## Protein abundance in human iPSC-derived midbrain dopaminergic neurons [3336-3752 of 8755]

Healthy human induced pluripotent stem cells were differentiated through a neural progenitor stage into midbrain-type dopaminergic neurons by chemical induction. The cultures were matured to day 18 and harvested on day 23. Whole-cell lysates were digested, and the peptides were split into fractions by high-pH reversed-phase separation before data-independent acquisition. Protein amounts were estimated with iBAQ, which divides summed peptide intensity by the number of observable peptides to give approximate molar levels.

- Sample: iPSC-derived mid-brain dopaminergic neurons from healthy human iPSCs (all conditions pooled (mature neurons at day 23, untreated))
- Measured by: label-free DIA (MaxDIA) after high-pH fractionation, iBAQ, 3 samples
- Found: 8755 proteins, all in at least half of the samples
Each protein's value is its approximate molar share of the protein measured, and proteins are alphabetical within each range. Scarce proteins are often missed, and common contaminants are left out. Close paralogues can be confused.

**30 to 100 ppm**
Gene	Name
A0A1W2PRB8	Cofactor required for Sp1 transcriptional activation subunit 6
AADAT	Kynurenine/alpha-aminoadipate aminotransferase, mitochondrial
AAMP	Angio-associated migratory cell protein
AARS2	Alanine--tRNA ligase, mitochondrial
ABCA2	ATP-binding cassette sub-family A member 2
ABCB6	ATP-binding cassette sub-family B member 6
ABCC1	Multidrug resistance-associated protein 1
ABCF2	ATP-binding cassette sub-family F member 2
ABHD11	sn-1-specific diacylglycerol lipase ABHD11
ABHD6	Monoacylglycerol lipase ABHD6
ABR	Active breakpoint cluster region-related protein
ACAA1	3-ketoacyl-CoA thiolase, peroxisomal
ACOT9	Acyl-coenzyme A thioesterase 9, mitochondrial
ACSF2	Medium-chain acyl-CoA ligase ACSF2, mitochondrial
ACSS3	Acyl-CoA synthetase short-chain family member 3, mitochondrial
ACTR3B	Actin-related protein 3B
ADGRG1	Adhesion G-protein coupled receptor G1
ADPGK	ADP-dependent glucokinase
AFG2B	ATPase family gene 2 protein homolog B
AGA	N(4)-(beta-N-acetylglucosaminyl)-L-asparaginase
AGRN	Agrin
AKAP9	A-kinase anchor protein 9
AKR1C2	Aldo-keto reductase family 1 member C2
ALDH1A1	Aldehyde dehydrogenase 1A1
AMN1	Protein AMN1 homolog
ANAPC4	Anaphase-promoting complex subunit 4
ANAPC7	Anaphase-promoting complex subunit 7
ANK3	Ankyrin-3
ANKMY2	Ankyrin repeat and MYND domain-containing protein 2
ANKRD13D	Ankyrin repeat domain-containing protein 13D
APBB1	Amyloid beta precursor protein binding family B member 1
APC	Adenomatous polyposis coli protein
APH1B	Gamma-secretase subunit APH-1B
ARFIP1	Arfaptin-1
ARHGAP17	Rho GTPase-activating protein 17
ARHGAP36	Rho GTPase-activating protein 36
ARHGEF2	Rho guanine nucleotide exchange factor 2
ARID1A	AT-rich interactive domain-containing protein 1A
ARID1B	AT-rich interactive domain-containing protein 1B
ATP13A2	Polyamine-transporting ATPase 13A2
ATP2B1	Plasma membrane calcium-transporting ATPase 1
ATP2C1	Calcium-transporting ATPase type 2C member 1
ATRAID	All-trans retinoic acid-induced differentiation factor
BBS4	BBSome complex member BBS4
BET1L	BET1-like protein
BNIP1	Vesicle transport protein SEC20
BRCC3	Lys-63-specific deubiquitinase BRCC36
BRD3	Bromodomain-containing protein 3
C1orf198	Uncharacterized protein C1orf198
C8orf82	UPF0598 protein C8orf82
CALD1	Caldesmon
CAMK2G	Calcium/calmodulin-dependent protein kinase type II subunit gamma
CAMSAP2	Calmodulin-regulated spectrin-associated protein 2
CCDC22	Coiled-coil domain-containing protein 22
CCDC25	Coiled-coil domain-containing protein 25
CCDC71L	Coiled-coil domain-containing protein 71L
CCNT2	Cyclin-T2
CD2BP2	CD2 antigen cytoplasmic tail-binding protein 2
CDK17	Cyclin-dependent kinase 17
CENPVL1/CENPVL2/CENPVL3	Centromere protein V-like protein 1
CEPT1	Choline/ethanolaminephosphotransferase 1
CERCAM	Inactive glycosyltransferase 25 family member 3
CHCHD1	Small ribosomal subunit protein mS37
CHCHD6	MICOS complex subunit MIC25
CHL1	Neural cell adhesion molecule L1-like protein
CHML	Rab proteins geranylgeranyltransferase component A 2
CHUK	Inhibitor of nuclear factor kappa-B kinase subunit alpha
CIAO2A	Cytosolic iron-sulfur assembly component 2A
CLCN3	H(+)/Cl(-) exchange transporter 3
CLCN6	H(+)/Cl(-) exchange transporter 6
CLCN7	H(+)/Cl(-) exchange transporter 7
CLINT1	Clathrin interactor 1
CMC1	COX assembly mitochondrial protein homolog
CMC2	COX assembly mitochondrial protein 2 homolog
COASY	Bifunctional coenzyme A synthase
COG6	Conserved oligomeric Golgi complex subunit 6
COG7	Conserved oligomeric Golgi complex subunit 7
COMMD6	COMM domain-containing protein 6
COMMD7	COMM domain-containing protein 7
COQ9	Ubiquinone biosynthesis protein COQ9, mitochondrial
COX20	Cytochrome c oxidase assembly protein COX20, mitochondrial
CPNE4	Copine-4
CPPED1	Serine/threonine-protein phosphatase CPPED1
CRTAP	Cartilage-associated protein
CSRP2	Cysteine and glycine-rich protein 2
CSTF2T	Cleavage stimulation factor subunit 2 tau variant
CTNND2	Catenin delta-2
CXorf38	Uncharacterized protein CXorf38
CXXC4	CXXC-type zinc finger protein 4
CYB5A	Cytochrome b5
CYLD	Ubiquitin carboxyl-terminal hydrolase CYLD
CYTH1	Cytohesin-1
DAAM1	Disheveled-associated activator of morphogenesis 1
DCBLD2	Discoidin, CUB and LCCL domain-containing protein 2
DCTD	Deoxycytidylate deaminase
DDA1	DET1- and DDB1-associated protein 1
DDHD2	Triacylglycerol hydrolase DDHD2
DHX16	Pre-mRNA-splicing factor ATP-dependent RNA helicase DHX16
DHX36	ATP-dependent DNA/RNA helicase DHX36
DLG3	Disks large homolog 3
DMAP1	DNA methyltransferase 1-associated protein 1
DNAJB5	DnaJ homolog subfamily B member 5
DNAJC12	DnaJ homolog subfamily C member 12
DNAJC5	DnaJ homolog subfamily C member 5
DPH6	Diphthine--ammonia ligase
DST	Dystonin
DYRK2	Dual specificity tyrosine-phosphorylation-regulated kinase 2
E2F4	Transcription factor E2F4
EBF1	Transcription factor COE1
EBF3/EBF2	Transcription factor COE3
ECPAS	Proteasome adapter and scaffold protein ECM29
EGLN1	Egl nine homolog 1
EIF2B5	Translation initiation factor eIF2B subunit epsilon
EIF3K	Eukaryotic translation initiation factor 3 subunit K
EMC10	ER membrane protein complex subunit 10
EPDR1	Mammalian ependymin-related protein 1
EPN2	Epsin-2
EPS8	Epidermal growth factor receptor kinase substrate 8
ERGIC3	Endoplasmic reticulum-Golgi intermediate compartment protein 3
ERMP1	Endoplasmic reticulum metallopeptidase 1
ETNK2	Ethanolamine kinase 2
EVI5L	EVI5-like protein
EXOSC5	Exosome complex component RRP46
EXOSC8	Exosome complex component RRP43
EZH2	Histone-lysine N-methyltransferase EZH2
FAF1	FAS-associated factor 1
FAH	Fumarylacetoacetase
FAM174A	Membrane protein FAM174A
FARP1	FERM, ARHGEF and pleckstrin domain-containing protein 1
FBLL1	RNA 2'-O-methyltransferase FBLL1
FBXL15	F-box/LRR-repeat protein 15
FBXL18	F-box/LRR-repeat protein 18
FBXO22	F-box only protein 22
FBXO7	F-box only protein 7
FERMT2	Fermitin family homolog 2
FLAD1	FAD synthase
FMR1	Fragile X messenger ribonucleoprotein 1
FNBP1	Formin-binding protein 1
FTL	Ferritin light chain
FUT8	Alpha-(1,6)-fucosyltransferase
FXR1	RNA-binding protein FXR1
GABRB3	Gamma-aminobutyric acid receptor subunit beta-3
GALNT16	Polypeptide N-acetylgalactosaminyltransferase 16
GDE1	Glycerophosphodiester phosphodiesterase 1
GEMIN5	Gem-associated protein 5
GIMAP8	GTPase IMAP family member 8
GK/GK3	Glycerol kinase
GLRX5	Glutaredoxin-related protein 5, mitochondrial
GNA12	Guanine nucleotide-binding protein subunit alpha-12
GNE	Bifunctional UDP-N-acetylglucosamine 2-epimerase/N-acetylmannosamine kinase
GOLGB1	Golgin subfamily B member 1
GOLPH3	Golgi phosphoprotein 3
GPN2	GPN-loop GTPase 2
GTF3C1	General transcription factor 3C polypeptide 1
H0YC42	Tumor protein D52
HERC4	Probable E3 ubiquitin-protein ligase HERC4
HIP1	Huntingtin-interacting protein 1
HMBS	Porphobilinogen deaminase
HSD17B8	(3R)-3-hydroxyacyl-CoA dehydrogenase
HSDL2	Hydroxysteroid dehydrogenase-like protein 2
HSP90AB3P	Putative heat shock protein HSP 90-beta-3
HTT	Huntingtin
IDH3G	Isocitrate dehydrogenase [NAD] subunit gamma, mitochondrial
IFT52	Intraflagellar transport protein 52 homolog
IFT74	Intraflagellar transport protein 74 homolog
IGFBP5	Insulin-like growth factor-binding protein 5
IGSF8	Immunoglobulin superfamily member 8
IKBIP	Inhibitor of nuclear factor kappa-B kinase-interacting protein
IMPDH1	Inosine-5'-monophosphate dehydrogenase 1
INPP1	Inositol polyphosphate 1-phosphatase
INTS1	Integrator complex subunit 1
INTS3	Integrator complex subunit 3
INTS9	Integrator complex subunit 9
IP6K1	Inositol hexakisphosphate kinase 1
IPO13	Importin-13
IPO4	Importin-4
IRF2BP2	Interferon regulatory factor 2-binding protein 2
IWS1	Protein IWS1 homolog
KCTD8	BTB/POZ domain-containing protein KCTD8
KIFAP3	Kinesin-associated protein 3
KIRREL1	Kin of IRRE-like protein 1
KLHDC8B	Kelch domain-containing protein 8B
KLHL18	Kelch-like protein 18
KNTC1	Kinetochore-associated protein 1
KSR1	Kinase suppressor of Ras 1
L2HGDH	L-2-hydroxyglutarate dehydrogenase, mitochondrial
LAMP5	Lysosome-associated membrane glycoprotein 5
LEMD2	LEM domain-containing protein 2
LMAN2L	VIP36-like protein
LNPEP	Leucyl-cystinyl aminopeptidase
LPCAT4	Lysophospholipid acyltransferase LPCAT4
LSM12	Protein LSM12
LUC7L3	Luc7-like protein 3
MAB21L1	Putative nucleotidyltransferase MAB21L1
MAD2L1	Mitotic spindle assembly checkpoint protein MAD2A
MAFG	Transcription factor MafG
MAP2K7	Dual specificity mitogen-activated protein kinase kinase 7
MAPK8IP3	C-Jun-amino-terminal kinase-interacting protein 3
MBD1	Methyl-CpG-binding domain protein 1
MBOAT7	Membrane-bound acylglycerophosphatidylinositol O-acyltransferase MBOAT7
MEX3A	RNA-binding protein MEX3A
Mgu	Uroporphyrinogen-III synthase
MICAL1	[F-actin]-monooxygenase MICAL1
MIF4GD	MIF4G domain-containing protein
MIOS	GATOR2 complex protein MIOS
MLLT1	Protein ENL
MOB1A/MOB1B	MOB kinase activator 1A
MOCS3	Adenylyltransferase and sulfurtransferase MOCS3
MOSPD2	Motile sperm domain-containing protein 2
MPND	MPN domain-containing protein
MRPL1	Large ribosomal subunit protein uL1m
MRPL21	Large ribosomal subunit protein bL21m
MRPL58	Large ribosomal subunit protein mL62
MRPS18A	Large ribosomal subunit protein mL66
MRPS31	Small ribosomal subunit protein mS31
MRPS35	Small ribosomal subunit protein mS35
MTA2	Metastasis-associated protein MTA2
MTMR9	Myotubularin-related protein 9
MYCBP	c-Myc-binding protein
MYO1C	Unconventional myosin-Ic
NAA25	N-alpha-acetyltransferase 25, NatB auxiliary subunit
NADK2	NAD kinase 2, mitochondrial
NAGLU	Alpha-N-acetylglucosaminidase
NAV1	Neuron navigator 1
NBAS	NBAS subunit of NRZ tethering complex
NDRG1	Protein NDRG1
NDUFAF5	Arginine-hydroxylase NDUFAF5, mitochondrial
NEFH	Neurofilament heavy polypeptide
NELFCD	Negative elongation factor C/D
NELFE	Negative elongation factor E
NEMF	Ribosome quality control complex subunit NEMF
NEO1	Neogenin
NF1	Neurofibromin
NGLY1	Peptide-N(4)-(N-acetyl-beta-glucosaminyl)asparagine amidase
NLRX1	NLR family member X1
NME6	Nucleoside diphosphate kinase 6
NMT2	Glycylpeptide N-tetradecanoyltransferase 2
NNMT	Nicotinamide N-methyltransferase
NOMO2/NOMO3	BOS complex subunit NOMO2
NRM	Nurim
NSD3	Histone-lysine N-methyltransferase NSD3
NTHL1	Endonuclease III-like protein 1
NUCB2	Nucleobindin-2
NUP214	Nuclear pore complex protein Nup214
NXN	Nucleoredoxin
OLFM3	Noelin-3
OSBPL1A	Oxysterol-binding protein-related protein 1
OSBPL9	Oxysterol-binding protein-related protein 9
OTUD6B	Deubiquitinase OTUD6B
OXSM	3-oxoacyl-[acyl-carrier-protein] synthase, mitochondrial
PACC1	Proton-activated chloride channel
PAF1	RNA polymerase II-associated factor 1 homolog
PAK4	Serine/threonine-protein kinase PAK 4
PAN3	PAN2-PAN3 deadenylation complex subunit PAN3
PANX1	Pannexin-1
PCDH7	Protocadherin-7
PDE1B	Dual specificity calcium/calmodulin-dependent 3',5'-cyclic nucleotide phosphodiesterase 1B
PDE4DIP	Myomegalin
PDS5B	Sister chromatid cohesion protein PDS5 homolog B
PELP1	Proline-, glutamic acid- and leucine-rich protein 1
PIGG	GPI ethanolamine phosphate transferase 2, catalytic subunit
PLCH1	1-phosphatidylinositol 4,5-bisphosphate phosphodiesterase eta-1
PLEKHH3	Pleckstrin homology domain-containing family H member 3
PLPPR4	Phospholipid phosphatase-related protein type 4
PLXNB2	Plexin-B2
PPIL4	Peptidyl-prolyl cis-trans isomerase-like 4
PPP1R12A	Protein phosphatase 1 regulatory subunit 12A
PPP1R1A	Protein phosphatase 1 regulatory subunit 1A
PPP1R21	Protein phosphatase 1 regulatory subunit 21
PPP2R5C	Serine/threonine-protein phosphatase 2A 56 kDa regulatory subunit gamma isoform
PPP6R2	Serine/threonine-protein phosphatase 6 regulatory subunit 2
PPP6R3	Serine/threonine-protein phosphatase 6 regulatory subunit 3
PRELID1	PRELI domain-containing protein 1, mitochondrial
PREX1	Phosphatidylinositol 3,4,5-trisphosphate-dependent Rac exchanger 1 protein
PRKCB	Protein kinase C beta type
PRPF38B	Pre-mRNA-splicing factor 38B
PRRT1	Proline-rich transmembrane protein 1
PSMG1	Proteasome assembly chaperone 1
PSMG2	Proteasome assembly chaperone 2
PTBP3	Polypyrimidine tract-binding protein 3
PTEN	Phosphatidylinositol 3,4,5-trisphosphate 3-phosphatase and dual-specificity protein phosphatase PTEN
PTK2	Focal adhesion kinase 1
PTPRE	Receptor-type tyrosine-protein phosphatase epsilon
PTRH2	Peptidyl-tRNA hydrolase 2, mitochondrial
PUS1	Pseudouridylate synthase 1 homolog
PWP1	Periodic tryptophan protein 1 homolog
PWP2	Periodic tryptophan protein 2 homolog
PXK	PX domain-containing protein kinase-like protein
PYCR3	Pyrroline-5-carboxylate reductase 3
RAB24	Ras-related protein Rab-24
RABGAP1L	Rab GTPase-activating protein 1-like
RABL6	Rab-like protein 6
RAC3	Ras-related C3 botulinum toxin substrate 3
RBBP5	Retinoblastoma-binding protein 5
RBM12B	RNA-binding protein 12B
RBM22	Pre-mRNA-splicing factor RBM22
RBM5	RNA-binding protein 5
RBMXL1	RNA binding motif protein, X-linked-like-1
REL	Proto-oncogene c-Rel
RNF216	E3 ubiquitin-protein ligase RNF216
RNF40	E3 ubiquitin-protein ligase BRE1B
ROCK2	Rho-associated protein kinase 2
RPAP1	RNA polymerase II-associated protein 1
RPAP3	RNA polymerase II-associated protein 3
RPE	Ribulose-phosphate 3-epimerase
RPIA	Ribose-5-phosphate isomerase
RPL7L1	Ribosomal protein uL30-like
RPS10	Small ribosomal subunit protein eS10
RPS15	Small ribosomal subunit protein uS19
RRS1	Ribosome biogenesis regulatory protein homolog
RTL8C/RTL8B	Retrotransposon Gag-like protein 8C
RUFY1	RUN and FYVE domain-containing protein 1
RUFY2	RUN and FYVE domain-containing protein 2
RUNDC3A	RUN domain-containing protein 3A
S100A10	Protein S100-A10
SACS	Sacsin
SCAPER	S phase cyclin A-associated protein in the endoplasmic reticulum
SCG3	Secretogranin-3
SCRN2	Secernin-2
SEC16A	Protein transport protein Sec16A
SEC24D	Protein transport protein Sec24D
SELENOI	Ethanolaminephosphotransferase 1
SEPTIN4	Septin-4
SERAC1	Protein SERAC1
SERPINI1	Neuroserpin
SETMAR	Histone-lysine N-methyltransferase SETMAR
SH3GL2	Endophilin-A1
SIDT2	SID1 transmembrane family member 2
SIK3	Serine/threonine-protein kinase SIK3
SLC12A2	Solute carrier family 12 member 2
SLC32A1	Vesicular inhibitory amino acid transporter
SLC35E2B	Solute carrier family 35 member E2B
SLC38A1	Sodium-coupled neutral amino acid symporter 1
SLC44A5	Choline transporter-like protein 5
SLC5A6	Sodium-dependent multivitamin transporter
SLTM	SAFB-like transcription modulator
SMARCD3	SWI/SNF-related matrix-associated actin-dependent regulator of chromatin subfamily D member 3
SMPD4	Sphingomyelin phosphodiesterase 4
SNN	Stannin
SNX11	Sorting nexin-11
SNX18	Sorting nexin-18
SOS2	Son of sevenless homolog 2
SQLE	Squalene monooxygenase
SRSF6	Serine/arginine-rich splicing factor 6
STAG1	Cohesin subunit SA-1
STAT3	Signal transducer and activator of transcription 3
STK16	Serine/threonine-protein kinase 16
STK38	Serine/threonine-protein kinase 38
STMN4	Stathmin-4
STRIP1	Striatin-interacting protein 1
STX16	Syntaxin-16
STX17	Syntaxin-17
STXBP3	Syntaxin-binding protein 3
SUGP1	SURP and G-patch domain-containing protein 1
SUPT6H	Transcription elongation factor SPT6
SVIP	Small VCP/p97-interacting protein
SYMPK	Symplekin
SYT4	Synaptotagmin-4
SYVN1	E3 ubiquitin-protein ligase synoviolin
TANC2	Protein TANC2
TAOK1	Serine/threonine-protein kinase TAO1
TBCK	TBC domain-containing protein kinase-like protein
TBK1	Serine/threonine-protein kinase TBK1
TBL3	Transducin beta-like protein 3
TEX10	Testis-expressed protein 10
TFIP11	Tuftelin-interacting protein 11
THOC1	THO complex subunit 1
THUMPD3	tRNA (guanine(6)-N(2))-methyltransferase THUMP3
TIMM10	Mitochondrial import inner membrane translocase subunit Tim10
TIMM10B	Mitochondrial import inner membrane translocase subunit Tim10 B
TLK2	Serine/threonine-protein kinase tousled-like 2
TMBIM6	Bax inhibitor 1
TMED5	Transmembrane emp24 domain-containing protein 5
TMEM109	Voltage-gated monoatomic cation channel TMEM109
TMEM200A	Transmembrane protein 200A
TMEM201	Transmembrane protein 201
TMEM70	Transmembrane protein 70, mitochondrial
TNIK	TRAF2 and NCK-interacting protein kinase
TOR1AIP1	Torsin-1A-interacting protein 1
TPST1	Protein-tyrosine sulfotransferase 1
TRAPPC12	Trafficking protein particle complex subunit 12
TRAPPC2B/TRAPPC2	Trafficking protein particle complex subunit 2B
TRIM3	Tripartite motif-containing protein 3
TRIM67	Tripartite motif-containing protein 67
TRIO	Triple functional domain protein
TRNAU1AP	tRNA selenocysteine 1-associated protein 1
TSEN15	tRNA-splicing endonuclease subunit Sen15
TSSC4	U5 small nuclear ribonucleoprotein TSSC4
TTC1	Tetratricopeptide repeat protein 1
UCK2	Uridine-cytidine kinase 2
UNC119B	Protein unc-119 homolog B
UNC45A	Protein unc-45 homolog A
UQCC1	Ubiquinol-cytochrome c reductase complex assembly factor 1
UQCC2	Ubiquinol-cytochrome c reductase complex assembly factor 2
USP15	Ubiquitin carboxyl-terminal hydrolase 15
UTP15	U3 small nucleolar RNA-associated protein 15 homolog
VPS11	Vacuolar protein sorting-associated protein 11 homolog
VPS13C	Intermembrane lipid transfer protein VPS13C
VPS41	Vacuolar protein sorting-associated protein 41 homolog
VPS53	Vacuolar protein sorting-associated protein 53 homolog
WARS2	Tryptophan--tRNA ligase, mitochondrial
WASF1	Actin-binding protein WASF1
WDFY1	WD repeat and FYVE domain-containing protein 1
WDR3	WD repeat-containing protein 3
WIPF2	WAS/WASL-interacting protein family member 2
WLS	Protein wntless homolog
WNK1	non-specific serine/threonine protein kinase
XRCC4	DNA repair protein XRCC4
YRDC	Threonylcarbamoyl-AMP synthase
YTHDC2	3'-5' RNA helicase YTHDC2
ZMIZ1	Zinc finger MIZ domain-containing protein 1
ZNF346	Zinc finger protein 346
ZNF668	Zinc finger protein 668
ZNG1A/ZNG1B/ZNG1E	Zinc-regulated GTPase metalloprotein activator 1A
ZNRD2	Protein ZNRD2
ZPR1	Zinc finger protein ZPR1
ZSWIM8	Zinc finger SWIM domain-containing protein 8